**Mus musculus Eif4a3l2 (Eukaryotic initiation factor 4A-III) [A0A0N4SVP8]**

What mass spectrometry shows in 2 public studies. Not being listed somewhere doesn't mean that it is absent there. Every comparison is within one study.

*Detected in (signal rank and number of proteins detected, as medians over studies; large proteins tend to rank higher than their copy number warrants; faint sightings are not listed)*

heart endothelial cells	#390 of 820 (1 study)
skeletal muscle endothelial cells	#410 of 810 (1 study)
lung endothelial cells	#520 of 900 (1 study)
ileum	#770 of 1100 (1 study)